PUM1 (Pumilio homolog 1) in Gallus gallus

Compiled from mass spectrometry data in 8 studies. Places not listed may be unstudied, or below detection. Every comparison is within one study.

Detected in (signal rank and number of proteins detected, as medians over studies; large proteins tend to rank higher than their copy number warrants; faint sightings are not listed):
bursa of Fabricius (Gallus gallus with Reticuloendotheliosis virus) | #920 of 5600 (1 study)
DT40 cells | #1100 of 5100 (2 studies, 1000 to 1100)
liver | #1300 of 5300 (1 study)
midbrain | #1600 of 5800 (1 study)
chondrogenic micromass culture | #1700 of 5900 (1 study)
brain | #2000 of 6300 (1 study)

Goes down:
chondrogenic micromass cultures from chicken embryonic limb bud chondroprogenitor cells; day 15 vs day 1 of chondrogenic culture: 1.9-fold (n=3)
chondrogenic micromass cultures from chicken embryonic limb bud chondroprogenitor cells; day 6 vs day 1 of chondrogenic culture: 2.2-fold (n=3)

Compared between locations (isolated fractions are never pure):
Gallus gallus embryo cells; migrasomes (collagen) vs cell body: 1.8-fold lower (n=3)
Gallus gallus embryo cells; migrasomes (trypsin) vs cell body: 2.1-fold lower (n=2)